Zea mays LOC542319 (acetyl-CoA carboxylase) [A0A1D6EDQ6]

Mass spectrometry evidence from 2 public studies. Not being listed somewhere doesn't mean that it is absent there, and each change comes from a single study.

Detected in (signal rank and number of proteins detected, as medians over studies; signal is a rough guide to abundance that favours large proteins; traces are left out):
• leaf	rank 680 of 1400 (2 studies, 610 to 740)
• root	rank 590 of 1000 (2 studies, 550 to 640)

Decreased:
• leaves of popcorn maize seedlings of the osmotic-tolerant inbred line 1824-2 | PEG osmotic stress vs control in tolerant line | 1.8x (n=3)